**Escherichia coli NADP/NAD-dependent aldehyde dehydrogenase PuuC (puuC) [P23883]**

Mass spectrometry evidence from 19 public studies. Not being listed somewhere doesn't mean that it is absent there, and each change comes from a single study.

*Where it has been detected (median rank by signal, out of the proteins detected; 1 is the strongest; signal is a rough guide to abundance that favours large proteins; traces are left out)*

cultured cells; #940 of 2100 (11 studies, middle half 800 to 1100)
biofilm; #1600 of 2400 (1 study)

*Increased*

periplasmic hGH production (DsbA signal peptide) vs empty vector — Escherichia coli W3110 Δrha cells carrying a rhamnose-inducible expression vector, grown in LB — 1.7x (n=3)
fur deletion vs wild type, anaerobic growth — uropathogenic Escherichia coli CFT073 cells grown in MOPS glucose minimal medium — 2.1x (n=3)
aerobic vs anaerobic growth, wild type — Escherichia coli K-12 MG1655 cells grown in MOPS glucose minimal medium — 170x (n=3)
rpoB H526Y mutant vs wild type — Escherichia coli MG1655 cultures grown to mid-log phase — 30x (n=3)
exponential phase vs lag phase — Escherichia coli K-12 DH5α cells grown in M9LB medium — 1.4x (n=3)
Resc4 expression vs natural metC expression — soluble fraction of E. coli delta metC cells grown in minimal medium to stationary phase — quantified only in Resc4 soluble (n=3)

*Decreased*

pta mutant vs wild type — Escherichia coli cells — 4.2x (n=3)
editing-deficient IleRS vs wild-type IleRS, both with clpB deletion and valine added — Escherichia coli K-12 cells — 6.9x (n=4)
editing-deficient IleRS vs wild-type IleRS, both with clpB deletion and norvaline added — Escherichia coli K-12 cells — 19x (n=4)
valine added vs no addition, editing-deficient IleRS with clpB deletion — Escherichia coli K-12 cells — 8x (n=4)
norvaline added vs no addition, editing-deficient IleRS with clpB deletion — Escherichia coli K-12 cells — 4.6x (n=4); this study has 2 more such comparisons
fur deletion vs wild type, aerobic growth — Escherichia coli K-12 MG1655 cells grown in MOPS glucose minimal medium — 5.9x (n=3)
early stationary phase vs exponential phase — Escherichia coli K-12 DH5α cells grown in M9LB medium — 1.3x (n=3)
lon E240K suppressor vs rnpA49 parent, both at 30 C — Escherichia coli K-12 MG1655 cultures — 3.3x (n=2)
lon E240K suppressor vs rnpA49 parent, both at 40 C — Escherichia coli K-12 MG1655 cultures — 3.3x (n=2)
5x rnpA49 amplification vs rnpA49 parent, both at 30 C — Escherichia coli K-12 MG1655 cultures — 1.7x (n=2)
5x rnpA49 amplification vs rnpA49 parent, both at 40 C — Escherichia coli K-12 MG1655 cultures — 1.8x (n=2)
glucose plus casamino acids vs glucose only, wild type — Escherichia coli BW25113 cells grown in M9 minimal medium — 2.3x (n=3)
stationary phase (22 h) vs exponential phase (3 h) — Escherichia coli BLR(DE3) cells grown in Luria Bertani broth — 5.3x (n=5)
tolC ybjP double deletion vs wild type, exponential phase — Escherichia coli BW25113 cells grown in Mueller Hinton broth, exponential phase — 16x (n=3)
tolC ybjP double deletion vs wild type, stationary phase — Escherichia coli BW25113 cells grown in Mueller Hinton broth, stationary phase — 22x (n=3)

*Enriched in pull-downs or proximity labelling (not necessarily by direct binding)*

DXPS-ABP 1 adduct pull-down vs biotin control — pull-downs from Escherichia coli MG1655 lysate with immobilized DXPS-ABP 1 adducts — 2.7x (n=3, technical repeats)